**rpsA – Small ribosomal subunit protein bS1 in Mycobacterium tuberculosis [P9WH43]**

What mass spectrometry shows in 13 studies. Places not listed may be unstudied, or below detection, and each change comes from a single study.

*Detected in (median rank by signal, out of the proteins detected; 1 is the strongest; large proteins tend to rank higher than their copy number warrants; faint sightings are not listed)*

cultured cells — no. 78 of 2000 (11 studies, middle half 49 to 110)

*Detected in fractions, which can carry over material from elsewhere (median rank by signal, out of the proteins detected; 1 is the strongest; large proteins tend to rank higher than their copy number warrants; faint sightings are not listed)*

cultured cells, inner membrane domain — no. 38 of 570 (1 study)
cultured cells, culture medium — no. 170 of 760 (2 studies, 120 to 220)

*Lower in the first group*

acid stress pH 4.5 vs pH 6.5 [culture filtrate of Mycobacterium tuberculosis clinical isolate S169 cultures]: 4.8-fold (n=3)